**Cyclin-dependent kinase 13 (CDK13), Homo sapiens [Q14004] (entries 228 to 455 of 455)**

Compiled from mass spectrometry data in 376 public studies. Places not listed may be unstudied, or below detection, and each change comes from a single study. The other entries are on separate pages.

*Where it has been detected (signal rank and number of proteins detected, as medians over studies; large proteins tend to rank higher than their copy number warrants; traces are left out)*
• VL-17A cells: rank 4200 of 6100 (1 study)
• LS1034 cells: rank 4800 of 7900 (1 study)
• SK-N-BE(2) cells: rank 4500 of 6800 (2 studies, 4200 to 4800)
• PC-3 cells: rank 5000 of 8300 (2 studies, 4200 to 5700)
• LNCaP cells: rank 4700 of 7600 (2 studies, 4000 to 5500)
• NB1 cells: rank 5000 of 8300 (2 studies, 4200 to 5800)
• dermal microvascular endothelial cells: rank 4400 of 6500 (1 study)
• lentoid bodies: rank 5200 of 8700 (1 study)
• organotypic epidermis: rank 4500 of 6700 (1 study)
• cerebral organoids: rank 4800 of 7500 (3 studies, 2600 to 5000)
• lung: rank 5500 of 9800 (2 studies, 4400 to 6700)
• H460 cells: rank 4500 of 6500 (1 study)
• MFM223 and MDA-MB-231 cells: rank 4700 of 6900 (1 study)
• BT-549 cells: rank 4900 of 7200 (2 studies, 4800 to 5000)
• HMy2.C1R cells: rank 5100 of 7700 (1 study)
• BLM cells: rank 5100 of 7700 (1 study)
• iPSC-derived dopaminergic neurons: rank 5400 of 8800 (1 study)
• OV81.2 cells: rank 4900 of 7200 (1 study)
• NCI-H1975 cells: rank 5200 of 7900 (1 study)
• SK-MEL-147 cells: rank 5300 of 8000 (1 study)
• medulloblastoma: rank 5400 of 8200 (1 study)
• mammary xenograft tumor (Homo sapiens with Mus musculus): rank 5400 of 8100 (1 study)
• mobilized peripheral blood CD34+ cells: rank 5500 of 8300 (1 study)
• medulloblastoma tumor: rank 5500 of 8300 (1 study)
• prostate cancer cells: rank 6000 of 9600 (1 study)
• leukemic stem/progenitor cells: rank 5400 of 7800 (1 study)
• LPS141 cells: rank 5500 of 8200 (1 study)
• T-REx-293 cells: rank 6100 of 8900 (1 study)
• colorectal tumor: rank 6700 of 10000 (1 study)

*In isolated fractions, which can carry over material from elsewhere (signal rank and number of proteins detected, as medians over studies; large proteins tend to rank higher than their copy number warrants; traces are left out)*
• MDA-MB-231 cells, mitochondria: rank 360 of 2100 (1 study)
• MCF-12F cells, mitochondria: rank 370 of 2100 (1 study)
• T47D cells, mitochondria: rank 410 of 2100 (1 study)
• fibroblasts, nucleus (Homo sapiens with Murine respirovirus): rank 940 of 6600 (1 study)
• fibroblasts, nucleus: rank 980 of 6600 (1 study)
• HEK293T cells, microsomes: rank 1100 of 6400 (1 study)
• NCCIT cells, membranes: rank 830 of 3400 (1 study)
• Huh7 cells, nucleus: rank 1200 of 4200 (1 study)
• engineered vascular tissue, ECM-enriched extract (guanidine): rank 2100 of 7800 (1 study)

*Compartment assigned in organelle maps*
• nucleus: NCI-H1568 cells, NCI-H1975 cells, NCI-H2009 cells, NCI-H727 cells, Flp-In 293 cells, SGBS preadipocytes, iNeurons, CFBE41o- cells
• high-density nucleosol, including ribosome: HCC827 cells, MCF7 cells, NCI-H322 cells, U251 cells

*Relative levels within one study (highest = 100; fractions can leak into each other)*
• MDA-MB-468 cells 100, HCC1937 cells 87, MDA-MB-453 cells 84, SUM185PE cells 68, down to HCC2157 cells 39
• embryoid bodies 100, induced pluripotent stem cells 78, foreskin fibroblasts 52
• HT-29 cells 100, induced pluripotent stem cells 76, RKO cells 43
• MV4-11 cells 100, ML-2 cells 94, NB4 cells 88, OCI-AML3 cells 84, down to UT-7 cells 28
• SU.86.86 cells 100, KYSE-270 cells 96, COR-L24 cells 68, TT cells 20
• CAL-33 cells 100, SK-N-AS cells 72, Jurkat cells 67, HEK293T cells 47
• HEK293T cells 100, RPE1 cells 85, HCT116 cells 60, U2OS cells 32
• Panc 10.05 cells 100, PANC-1 cells 94, SW1990 cells 80, AsPC-1 cells 62, down to HPAC cells 25
• fractions of HEK293T cells: microsomes 100, whole 89, REEP5-positive ER membrane vesicles 43
• fractions of HEK293T cells: microsomes 100, whole 97, SEC61b-positive ER membrane vesicles 39

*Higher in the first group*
• human HFF-1 foreskin fibroblasts | HCMV infection (48 h) vs mock, in ZAP knockout cells | 1.8-fold (n=4)
• human HT-29 colorectal adenocarcinoma cells | 25 µM mitragynine (24 h) vs DMSO vehicle | 2-fold (n=5)
• human HT-29 colorectal adenocarcinoma cells | 50 µM mitragynine (24 h) vs DMSO vehicle | 2.4-fold (n=5)
• H9 human embryonic stem cells differentiating into induced neurons by NGN2 induction | day 2 vs day 0 of neuronal differentiation | 1.3-fold (n=2)
• human Ff-I01 iPSCs differentiated into hepatocyte-like cells in 2D culture | day 7 of differentiation vs day 0 iPSCs | 1.3-fold (n=3)
• human SK-MEL-2 melanoma cells | CDS2 knockout vs control sgRNA | 1.5-fold (n=4)
• formalin-fixed paraffin-embedded testis biopsies from men with azoospermia | Sertoli cell only syndrome vs obstructive azoospermia with normal spermatogenesis | 2.2-fold (n=9)
• human U251 glioblastoma cells under continuous temozolomide treatment | temozolomide for 6 days vs untreated | 1.6-fold (n=5)

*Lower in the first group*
• primary human brain astrocytes cultured from healthy cortical tissue | SARS-CoV-2 infection vs mock | 1.5-fold (n=3)
• patient-derived GNS166 glioma stem cells cultured as adherent neural stem cell cultures | 5 µM FRB44 vs untreated | 1.9-fold (n=4)
• patient-derived GNS166 glioma stem cells cultured as adherent neural stem cell cultures | 5 µM FRB56 vs untreated | 1.8-fold (n=4)
• human HEK293T cells | NDUFS2 knockout vs wild type | 1.8-fold (n=3)
• human HEK293T cells | cysteine-free medium vs complete medium (24 h) | 1.9-fold (n=4)
• human HEK293T cells | MG132 vs DMSO in cysteine-free medium | 1.7-fold (n=4)
• proliferative early-passage human IMR90 lung fibroblasts | DMAG-17 (3 days) vs untreated | 2-fold (n=3)
• human iPSC-derived cells carrying doxycycline-inducible NGN2, cultured feeder-free | day 7 of neuronal induction vs undifferentiated iPSCs | 1.7-fold (n=3)
• human iPSC-derived cells carrying doxycycline-inducible NGN2, cultured feeder-free | day 14 of neuronal induction vs undifferentiated iPSCs | 1.9-fold (n=3)
• human iPSC-derived cardiomyocytes | day 60 vs day 5 of maturation, cTnC D65A mutant | 3.8-fold (n=3)
• human KOLF2.1J iPSCs differentiated into neurons in culture | day 10 of neuronal differentiation vs undifferentiated iPSCs | 1.9-fold (n=5)
• human KOLF2.1J iPSCs differentiated into neurons in culture | day 14 of neuronal differentiation vs undifferentiated iPSCs | 1.6-fold (n=5)
• human KOLF2.1J iPSCs differentiated into neurons in culture | day 21 of neuronal differentiation vs undifferentiated iPSCs | 1.9-fold (n=5)
• human KOLF2.1J iPSCs differentiated into neurons in culture | day 28 of neuronal differentiation vs undifferentiated iPSCs | 2.4-fold (n=5)
• human jejunal enteroids derived from adult stem cells | apical-out suspension culture vs Matrigel culture, both in differentiation medium for 6 days | 2-fold (n=4)
• lysosomes isolated by Lyso-IP from human K562 CRISPRi cells (total lysosomal extract) | ATP6V1E1 knockdown vs non-targeting control | 1.6-fold (n=3)
• human K562 chronic myeloid leukemia cells and their imatinib-resistant derivative ImR | imatinib-resistant ImR vs parental K562, both drug-free | 1.3-fold (n=4)
• human LNCaP prostate cancer cells vs human RWPE-1 benign prostate epithelial cells | LNCaP prostate cancer cells vs benign RWPE-1 cells, both in MEM | 1.9-fold (n=3)
• human LNCaP cells grown in charcoal-stripped serum medium | 10 nM R1881 vs ethanol vehicle | 1.8-fold (n=3)
• human MHH-ES-1 Ewing sarcoma cells with doxycycline-inducible EWSR1-FLI1 shRNA | doxycycline-induced EWSR1-FLI1 knockdown vs untreated | 1.7-fold (n=3)
• human OV231 ovarian cancer cells | wheldone (1 µM, 24 h) vs DMSO | 1.7-fold (n=3)
• pancreatic cells differentiated in vitro from human embryonic stem cell line HUES8 | day 59 duct-like organoids vs day 13 pancreatic progenitors | 1.3-fold (n=3)
• human ReNcell neural stem cells differentiated into neurons | day 8 vs day 0 of neuronal induction, 2D culture | 1.8-fold (n=2)
• human ReNcell neural stem cells differentiated into neurons | day 18 vs day 0 of neuronal induction, 2D culture | 2-fold (n=2)
• single human RKO cells | fixed for 20 min (1) vs fresh | 2-fold (n=17)
• human SU-DHL-6 diffuse large B cell lymphoma cells | DOT1L inhibitor plus EZH2 inhibitor vs DMSO | 1.8-fold (n=4)
• human SUM159 breast cancer cells | MZ1-resistant vs parental | 1.9-fold (n=4)
• human WI-38 fibroblast cells | aging vs control | 2.4-fold

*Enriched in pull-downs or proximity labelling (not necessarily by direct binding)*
• anti-FLAG pull-downs from human 293 cells transfected with FLAG-AK2 vs anti-FLAG pull-downs from human 293 cells transfected with empty vector | FLAG-AK2 pull-down vs empty vector pull-down, both SDA crosslinked in cells | quantified only in AK2 SDA (n=3)
• streptavidin pull-downs of biotinylated proteins from human A549 cells expressing BRD9-TurboID vs streptavidin pull-downs of biotinylated proteins from human A549 cells expressing mCherry-TurboID | BRD9-TurboID vs mCherry-TurboID control | 5.1-fold (n=3)
• immunoprecipitates from human chronic lymphocytic leukemia cells vs immunoprecipitates from human B-cell lysates | TCL1A antibody pull-down vs IgG isotype control | quantified only in CLL TCL1A IP (n=3)
• anti-EZH2 pull-downs from human DIPG007 diffuse midline glioma cells vs anti-IgG control pull-downs from human DIPG007 diffuse midline glioma cells | EZH2 pull-down vs IgG control | 75-fold (n=3)
• BioID streptavidin pull-downs of BirA*-ARGLU1 from human Flp-In T-REx 293 cells vs streptavidin pull-downs of BirA* control from human Flp-In T-REx 293 cells | BirA*-ARGLU1 pull-down vs BirA* alone, both vehicle-treated | 59-fold (n=2)
• streptavidin BioID pull-downs from human HEK293 T-REx Flp-In cells | BirA*-CAPAM pull-down vs BirA* alone | 3.5-fold (n=3)
• streptavidin BioID pull-downs from human HEK293 T-REx Flp-In cells | BirA*-CAPAM pull-down vs NLS-BirA* | 3.5-fold (n=3)
• APEX proximity-labelling streptavidin pull-downs from human HEK293 cells expressing mu-opioid receptor | EYA4-APEX vs cytosolic APEX | 5.4-fold (n=3)
• streptavidin pull-downs from human HEK293T cells transiently expressing BirA* fusion proteins | BirA*-CoREST1 pull-down vs BirA*-NLS | 2.3-fold (n=3)
• streptavidin pull-downs from human HEK293T (Flp-In T-REx 293) cells with tetracycline-induced expression of the biotin ligase BirA*, grown with biotin | PSMA4-BirA* pull-down vs BirA* alone | 4.3-fold (n=4)
• BioID streptavidin pull-downs from human HEK293T cells | TRMT112-BirA* pull-down vs BirA* alone | 5.6-fold (n=5)
• BioID streptavidin pull-downs from human HEK293T cells | TRMT112-BirA* pull-down vs eGFP-BirA* | 5.1-fold (n=5)
• streptavidin pull-downs of biotinylated proteins from live human HEK293T cells expressing APEX2 constructs | APEX2-lamin A fusion vs free APEX2 | 2.6-fold (n=4)
• probe-labelled proteins enriched by NeutrAvidin pull-down from human Jurkat cells | probe XO44 (2 µM, 1 h) vs DMSO | 4.3-fold (n=3)
• anti-GFP pull-downs from human MDA-MB-231 cells expressing SRSF7-GFP vs anti-GFP pull-downs from human MDA-MB-231 cells expressing GFP | SRSF7-GFP pull-down vs GFP alone, both with DMSO-free untreated cells | 3.8-fold (n=4)
• streptavidin pull-downs of biotinylated proteins from human MRC-5/hTERT lung fibroblasts expressing TurboID fusions | IRF9-TurboID vs TurboID-GFP, both with IFN-α2 for 120 min | 2.9-fold (n=3)
• streptavidin pull-downs from human MV4-11 cells | XO44 probe vs DMSO without probe | quantified only in MV4-11 XO44 (n=2)
• XO44 probe pull-downs from human MV4-11 cells | 1 µM XO44 probe vs no probe (DMSO only) | 55-fold (n=2)
• streptavidin pull-downs from human RPE1 cells | XO44 probe vs DMSO without probe | quantified only in RPE1 XO44 (n=2)
• streptavidin pull-downs of biotinylated proteins from human RPE1 cells stably expressing mCherry-p62 | miniTurbo-mCherry-p62 proximity labelling vs mCherry-p62 without miniTurbo | 2.6-fold (n=4)

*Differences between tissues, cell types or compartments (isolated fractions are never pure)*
• Homo sapiens CD4+ T cells | nucleus vs cytosol, resting cells | 3.1-fold higher (n=3)
• Homo sapiens CD4+ T cells | membrane/organelle fraction vs cytosol, resting cells | 3.3-fold higher (n=3)
• Homo sapiens | fibroblasts vs iPSCs | 1.5-fold lower (n=3)
• Homo sapiens | foreskin fibroblasts vs H9 embryonic stem cells | 1.5-fold lower (n=3)
• Homo sapiens | RKO cells vs iPSCs | 1.8-fold lower (n=3)

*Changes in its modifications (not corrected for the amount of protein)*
• K485 acetylation (Q14004): human HAP1 cells | HDAC3 knockout with catalytically inactive HDAC3 vs wild type | 1.5-fold higher (n=3)
• K556 acetylation (Q14004): human HAP1 cells | MS-275 (3 µM, 24 h) vs untreated | 1.3-fold higher (n=3)
• K556 acetylation (Q14004): human HAP1 cells | HDAC3 knockout with catalytically inactive HDAC3 vs wild type | 1.6-fold higher (n=3)
• K566 acetylation (Q14004): human JJN3 multiple myeloma cells | KANSL2 knockout vs wild type | 1.5-fold higher (n=4)
• S1048 phosphorylation (Q14004): human cardiac myocytes (HCM) in culture | 10% serum (10 min) vs untreated | 2.9-fold higher (n=4)
• S1054 phosphorylation (Q14004): human A549 cells | HBSS starvation (1 h) vs fed DMEM | 2.3-fold higher (n=6)
• S1054 phosphorylation (Q14004): human BL-2 Burkitt lymphoma cells | 30 min anti-IgM stimulation vs unstimulated, both with DMSO solvent | 2-fold lower (n=2)
• S1054 phosphorylation (Q14004): human cardiac myocytes (HCM) in culture | 10% serum (10 min) vs untreated | 28-fold lower (n=4)
• S1054 phosphorylation (Q14004): human iPSC-derived alveolar epithelial type 2 cells carrying doxycycline-inducible KRAS G12D | doxycycline-induced KRAS G12D vs vehicle | 1.3-fold lower (n=4)
• S1054 phosphorylation (Q14004): human pancreatic ductal adenocarcinoma cells | copanlisib (24 h) vs vehicle control (24 h) | 2.5-fold higher (n=3)
• S1054 phosphorylation (Q14004): human pancreatic ductal adenocarcinoma cells | copanlisib plus subasumstat (24 h) vs vehicle control (24 h) | 2.7-fold higher (n=3)
• S1357 phosphorylation (Q14004): human SU-DHL-4 cells | additional 10% serum (10 min) vs untreated | 43-fold higher (n=4)
• S226 phosphorylation (Q14004): human retinal pigment epithelial cells | okadaic acid vs untreated | 1.6-fold higher (n=3)
• S260 phosphorylation (Q14004): human BL-2 Burkitt lymphoma cells | 30 min anti-IgM stimulation vs unstimulated, both with DMSO solvent | 2.5-fold higher (n=2)
• S260 phosphorylation (Q14004): human pancreatic ductal adenocarcinoma cells | copanlisib (24 h) vs vehicle control (24 h) | 1.7-fold higher (n=3)
• S260 phosphorylation (Q14004): human retinal pigment epithelial cells | USP7 inhibitor (2 h) vs untreated | 1.8-fold higher (n=3)
• S260 phosphorylation (Q14004): human RPE-1 retinal pigment epithelial cells | kinase-dead DYRK1A(K188R)-SFB vs wild-type DYRK1A-SFB overexpression | 2.5-fold higher (n=4)
• S268 phosphorylation (Q14004): human PANC-1 pancreatic carcinoma cells | vvDD-IL2 vaccinia virus infection vs mock | 1.3-fold lower (n=4)
• S285 phosphorylation (Q14004): human BL-2 Burkitt lymphoma cells | 30 min anti-IgM stimulation vs unstimulated, both with DMSO solvent | 1.6-fold higher (n=2)
• S315 phosphorylation (Q14004): human 59M ovarian cancer cells | CT45 siRNA vs control siRNA, untreated | 2.2-fold higher (n=4)
• S315 and/or S317 phosphorylation (Q14004): human OVCAR5 ovarian cancer cells | cisplatin for 24 h vs untreated, V5 control cells | 2.7-fold higher (n=4)
• S315 and/or S317 phosphorylation (Q14004): human OVCAR5 ovarian cancer cells | cisplatin for 24 h vs untreated, V5-CT45 cells | 3.3-fold higher (n=4)
• S315 and/or S317 and/or S325 phosphorylation (Q14004): differentiated human SGBS adipocytes at day 12 | 2 µM rosiglitazone vs solvent control | 1.8-fold lower (n=4)
• S315 and/or S317 and/or S325 phosphorylation (Q14004): differentiated human SGBS adipocytes at day 12 vs human SGBS preadipocytes | differentiated adipocytes (solvent) vs preadipocytes | 1.8-fold lower (n=4)
• S317 phosphorylation (Q14004): human 59M ovarian cancer cells | CT45 siRNA vs control siRNA, untreated | 2.2-fold higher (n=4)
• S317 phosphorylation (Q14004): human DLD-1 cells | 10% serum (10 min) vs untreated | 1.7-fold lower (n=4)
• S325 phosphorylation (Q14004): human 59M ovarian cancer cells | CT45 siRNA vs control siRNA, untreated | 1.6-fold higher (n=4)
• S325 phosphorylation (Q14004): human foreskin fibroblast HFF-1 cells | monkeypox virus infection (24 h) vs mock | 1.8-fold lower (n=5)
• S325 phosphorylation (Q14004): human OVCAR5 ovarian cancer cells | cisplatin for 24 h vs untreated, V5-CT45 cells | 4.3-fold lower (n=4)
• S337 and/or S340 and/or S349 phosphorylation (Q14004): human retinal pigment epithelial cells | okadaic acid vs untreated | 1.5-fold lower (n=3)
• S340 phosphorylation (Q14004): human DLD-1 cells | 10% serum (10 min) vs untreated | 12-fold lower (n=4)
• S340 and/or S342 phosphorylation (Q14004): differentiated human SGBS adipocytes at day 12 | 2 µM rosiglitazone vs solvent control | 2.2-fold lower (n=4)
• S342 phosphorylation (Q14004): human DLD-1 cells | 10% serum (10 min) vs untreated | 3.6-fold lower (n=4)
• S348 and/or S349 phosphorylation (Q14004): differentiated human SGBS adipocytes at day 12 | 2 µM rosiglitazone vs solvent control | 2.2-fold lower (n=4)
• S358 and/or S360 phosphorylation (Q14004): human MM.1S multiple myeloma cells | z-VAD-FMK added to carfilzomib vs carfilzomib alone | 3.8-fold higher (n=3)
• S367 phosphorylation (Q14004): human SW837 colorectal cancer cells | MRTX1257 (72 h) vs DMSO | 1.4-fold higher (n=4)
• S383 phosphorylation (Q14004): human cardiac myocytes (HCM) in culture | 10% serum (10 min) vs untreated | 1.5-fold lower (n=4)
• S383 phosphorylation (Q14004): human coronary artery endothelial cells in culture | VEGFA (15 min) vs untreated | quantified only in VEGFA 15 min (n=4)
• S383 phosphorylation (Q14004): human retinal pigment epithelial cells | USP7 inhibitor (4 h) vs untreated | 1.3-fold lower (n=2)
• S383 phosphorylation (Q14004): human retinal pigment epithelial cells | okadaic acid vs untreated | 1.9-fold lower (n=3)
• S383 phosphorylation (Q14004): differentiated human SGBS adipocytes at day 12 vs human SGBS preadipocytes | differentiated adipocytes (solvent) vs preadipocytes | 1.9-fold lower (n=4)
• S395 phosphorylation (Q14004): human A549 cells | HBSS starvation (1 h) vs fed DMEM | 1.6-fold lower (n=6)
• S395 phosphorylation (Q14004): human SW837 colorectal cancer cells | MRTX1257 (72 h) vs DMSO | 2.3-fold higher (n=4)
• S395 and/or S397 phosphorylation (Q14004): human 59M ovarian cancer cells | CT45 siRNA vs control siRNA, carboplatin | 2.4-fold higher (n=4)
• S397 phosphorylation (Q14004): human MIA PaCa-2 pancreatic cancer cells | MRTX1257 (24 h) vs DMSO | 1.8-fold higher (n=4)
• S397 phosphorylation (Q14004): human OVCAR5 ovarian cancer cells | cisplatin for 24 h vs untreated, V5 control cells | quantified only in V5 cisplatin 24h (n=4)
• S397 phosphorylation (Q14004): human SW-480 colorectal adenocarcinoma cells | LB-100 (4 µM, 12 h) vs untreated | 1.5-fold lower (n=4)
• S400 phosphorylation (Q14004): human 59M ovarian cancer cells | CT45 siRNA vs control siRNA, untreated | 1.8-fold higher (n=4)
• S400 phosphorylation (Q14004): human 59M ovarian cancer cells | CT45 siRNA vs control siRNA, carboplatin | 2.4-fold higher (n=4)
• S400 phosphorylation (Q14004): human liver cancer cells | PIM3 overexpression vs control | 1.7-fold higher (n=3)
• S400 phosphorylation (Q14004): human OVCAR5 ovarian cancer cells | cisplatin for 24 h vs untreated, V5-CT45 cells | 4.5-fold higher (n=4)
• S411 phosphorylation (Q14004): human SW837 colorectal cancer cells | MRTX1257 (24 h) vs DMSO | 1.4-fold higher (n=4)
• S411 phosphorylation (Q14004): human SW837 colorectal cancer cells | MRTX1257 (72 h) vs DMSO | 1.4-fold higher (n=4)
• S413 phosphorylation (Q14004): human MIA PaCa-2 pancreatic cancer cells | MRTX1257 (24 h) vs DMSO | 2.2-fold higher (n=4)
• S436 phosphorylation (Q14004): human OVCAR5 ovarian cancer cells | cisplatin for 24 h vs untreated, V5 control cells | 2.7-fold higher (n=4)
• S436 phosphorylation (Q14004): human OVCAR5 ovarian cancer cells | cisplatin for 24 h vs untreated, V5-CT45 cells | 2.8-fold higher (n=4)
• S436 phosphorylation (Q14004): human retinal pigment epithelial cells | okadaic acid vs untreated | 1.5-fold lower (n=3)
• S437 phosphorylation (Q14004): human ML-1 cells | 10% serum (10 min) vs untreated | 1.5-fold lower (n=4)
• S437 phosphorylation (Q14004): human WM239a melanoma cells stably expressing BRAF V600E | trametinib (1 µM, 2 h) vs DMSO | 2.3-fold lower (n=4)
• S437 and/or S439 phosphorylation (Q14004): human 59M ovarian cancer cells | CT45 siRNA vs control siRNA, untreated | 1.6-fold higher (n=4)
• S437 and/or S439 phosphorylation (Q14004): human 59M ovarian cancer cells | CT45 siRNA vs control siRNA, carboplatin | 1.5-fold higher (n=4)
• S437 and/or S439 phosphorylation (Q14004): differentiated human SGBS adipocytes at day 12 | 2 µM rosiglitazone vs solvent control | 2.4-fold lower (n=4)
• S439 phosphorylation (Q14004): human MDA-MB-231 breast cancer cells | 500 nM HSND80 (4 h) vs DMSO | 3.4-fold higher (n=4)
• S439 phosphorylation (Q14004): human ML-1 cells | 10% serum (10 min) vs untreated | 1.5-fold lower (n=4)
• S439 phosphorylation (Q14004): human retinal pigment epithelial cells | okadaic acid vs untreated | 1.6-fold lower (n=3)
• S439 phosphorylation (Q14004): human SW837 colorectal cancer cells | MRTX1257 (24 h) vs DMSO | 1.6-fold higher (n=4)
• S525 phosphorylation (Q14004): human 5637 bladder cancer cells | hypoxia and glucose deprivation vs normoxia and glucose-replete | 1.8-fold lower (n=3)
• S525 phosphorylation (Q14004): human 59M ovarian cancer cells | CT45 siRNA vs control siRNA, untreated | 2.2-fold lower (n=4)
• S525 phosphorylation (Q14004): human 59M ovarian cancer cells | CT45 siRNA vs control siRNA, carboplatin | 1.9-fold lower (n=4)
• S525 phosphorylation (Q14004): human BL-2 Burkitt lymphoma cells | 30 min anti-IgM stimulation vs unstimulated, both with DMSO solvent | 1.8-fold lower (n=2)
• S525 phosphorylation (Q14004): human HCT116 cells | Salmonella infection (30 min) vs uninfected | 1.9-fold lower (n=3)
• S525 phosphorylation (Q14004): human OE19 oesophageal adenocarcinoma cells | lapatinib (24 h) vs DMSO | 2.6-fold higher (n=3)
• S525 phosphorylation (Q14004): human RPE-1 retinal pigment epithelial cells | DYRK1A(WT)-SFB overexpression vs parental | 2.1-fold lower (n=4)
• S525 phosphorylation (Q14004): human RPE-1 retinal pigment epithelial cells | kinase-dead DYRK1A(K188R)-SFB vs wild-type DYRK1A-SFB overexpression | 2.1-fold higher (n=4)
• S525 phosphorylation (Q14004): differentiated human SGBS adipocytes at day 12 vs human SGBS preadipocytes | differentiated adipocytes (solvent) vs preadipocytes | 3.3-fold lower (n=4)
• S525 phosphorylation (Q14004): human skin-derived mast cells cultured from skin | SCF (30 min) vs untreated | 4.8-fold lower (n=3)
• S525 phosphorylation (Q14004): human skin-derived mast cells cultured from foreskin tissue | SCF (30 min) vs untreated | 4.8-fold lower (n=3)
• S528 phosphorylation (Q14004): human OVCAR5 ovarian cancer cells | cisplatin for 24 h vs untreated, V5-CT45 cells | 2-fold higher (n=4)
• S662 phosphorylation (Q14004): human MIA PaCa-2 pancreatic cancer cells | MRTX1257 (24 h) vs DMSO | 1.3-fold higher (n=4)
• S664 phosphorylation (Q14004): human cardiac myocytes (HCM) in culture | 10% serum (10 min) vs untreated | 30-fold lower (n=4)
• S664 phosphorylation (Q14004): human MIA PaCa-2 pancreatic cancer cells | MRTX1257 (24 h) vs DMSO | 1.3-fold higher (n=4)
• S664 phosphorylation (Q14004): human ML-1 cells | 10% serum (10 min) vs untreated | 2.6-fold lower (n=4)
• T1056 phosphorylation (Q14004): human cardiac myocytes (HCM) in culture | 10% serum (10 min) vs untreated | 59-fold higher (n=4)
• T1056 phosphorylation (Q14004): human DLD-1 cells | 10% serum (10 min) vs untreated | 6.9-fold lower (n=4)
• T1056 phosphorylation (Q14004): human pancreatic ductal adenocarcinoma cells | copanlisib (24 h) vs vehicle control (24 h) | 2.7-fold higher (n=3)
• T1056 phosphorylation (Q14004): human pancreatic ductal adenocarcinoma cells | copanlisib plus subasumstat (24 h) vs vehicle control (24 h) | 3.1-fold higher (n=3)
• T1058 phosphorylation (Q14004): patient-derived glioblastoma stem-like cells grown in culture | Humanin (200 nM, 12 h) vs untreated | 2.2-fold lower (n=3)
• T1058 phosphorylation (Q14004): human foreskin fibroblast HFF-1 cells | monkeypox virus infection (12 h) vs mock | 4.7-fold lower (n=5)
• T1058 phosphorylation (Q14004): human OVCAR5 ovarian cancer cells | cisplatin for 24 h vs untreated, V5 control cells | 3.6-fold higher (n=4)
• T1058 phosphorylation (Q14004): human OVCAR5 ovarian cancer cells | cisplatin for 24 h vs untreated, V5-CT45 cells | 12-fold higher (n=4)
• T1058 phosphorylation (Q14004): human pancreatic ductal adenocarcinoma cells | copanlisib (24 h) vs vehicle control (24 h) | 2.6-fold higher (n=3)
• T1058 phosphorylation (Q14004): human pancreatic ductal adenocarcinoma cells | copanlisib plus subasumstat (24 h) vs vehicle control (24 h) | 2.5-fold higher (n=3)
• T1058 phosphorylation (Q14004): differentiated human SGBS adipocytes at day 12 | 2 µM rosiglitazone vs solvent control | 1.8-fold lower (n=4)
• T1058 phosphorylation (Q14004): differentiated human SGBS adipocytes at day 12 vs human SGBS preadipocytes | differentiated adipocytes (solvent) vs preadipocytes | 1.9-fold higher (n=4)
• T1147 phosphorylation (Q14004): human BL-2 Burkitt lymphoma cells | 30 min anti-IgM stimulation vs unstimulated, both with DMSO solvent | 1.4-fold lower (n=2)
• T1147 phosphorylation (Q14004): human BT-474 cells | 10% serum (10 min) vs untreated | 2.5-fold lower (n=4)
• T1147 phosphorylation (Q14004): human D425 medulloblastoma cells | bFGF (50 ng/ml, 5 min) vs PBS, both with Prostetin pretreatment | 1.5-fold lower (n=3)
• T1147 phosphorylation (Q14004): human OVCAR5 ovarian cancer cells | cisplatin for 24 h vs untreated, V5-CT45 cells | 1.5-fold higher (n=4)
• T1246 phosphorylation (Q14004): human NCI-H358 lung cancer cells | MRTX1257 (24 h) vs DMSO | 1.3-fold higher (n=4)
• T1246 phosphorylation (Q14004): human HCT116 cells | Salmonella infection (30 min) vs uninfected | 1.5-fold lower (n=3)
• T1246 phosphorylation (Q14004): human OE19 oesophageal adenocarcinoma cells | lapatinib (24 h) vs DMSO | 1.8-fold higher (n=3)
• T1246 phosphorylation (Q14004): human retinal pigment epithelial cells | okadaic acid vs untreated | 1.4-fold lower (n=3)
• T1246 phosphorylation (Q14004): differentiated human SGBS adipocytes at day 12 | 2 µM rosiglitazone vs solvent control | 1.9-fold higher (n=4)
• T1246 phosphorylation (Q14004): differentiated human SGBS adipocytes at day 12 vs human SGBS preadipocytes | differentiated adipocytes (solvent) vs preadipocytes | 4.7-fold lower (n=4)
• T1246 phosphorylation (Q14004): human skin-derived mast cells cultured from skin | SCF (30 min) vs untreated | 1.7-fold lower (n=3)
• T1246 phosphorylation (Q14004): human skin-derived mast cells cultured from foreskin tissue | SCF (30 min) vs untreated | 1.7-fold lower (n=3)
• T494 phosphorylation (Q14004): human PANC-1 pancreatic carcinoma cells | vvDD-IL2 vaccinia virus infection vs mock | 1.4-fold lower (n=4)
• T494 phosphorylation (Q14004): human retinal pigment epithelial cells | USP7 inhibitor (2 h) vs untreated | 1.5-fold lower (n=3)
• T494 phosphorylation (Q14004): human retinal pigment epithelial cells | USP7 inhibitor (4 h) vs untreated | 1.7-fold lower (n=2)
• T494 phosphorylation (Q14004): human pluripotent stem cells differentiating into cerebral organoids | 8 days vs 0 min of differentiation | 1.3-fold lower (n=4)
• T588 phosphorylation (Q14004): human BL-2 Burkitt lymphoma cells | 30 min anti-IgM stimulation vs unstimulated, both with DMSO solvent | 1.4-fold lower (n=2)
• T588 phosphorylation (Q14004): human PANC-1 pancreatic carcinoma cells | vvDD-IL2 vaccinia virus infection vs mock | 1.3-fold lower (n=4)
• T588 phosphorylation (Q14004): human SW-480 colorectal adenocarcinoma cells | LB-100 (4 µM, 12 h) vs untreated | 1.7-fold higher (n=4)
• T871 phosphorylation (Q14004): human A549-ACE2 cells | SARS-CoV-2 infection (24 h) vs mock | 2.3-fold higher (n=3)
• T871 phosphorylation (Q14004): human OE19 oesophageal adenocarcinoma cells | lapatinib (24 h) vs DMSO | 1.9-fold higher (n=3)
• T871 phosphorylation (Q14004): human OVCAR5 ovarian cancer cells | cisplatin for 24 h vs untreated, V5-CT45 cells | 1.9-fold lower (n=4)
• T871 phosphorylation (Q14004): human PANC-1 pancreatic carcinoma cells | vvDD-IL2 vaccinia virus infection vs mock | 1.5-fold lower (n=4)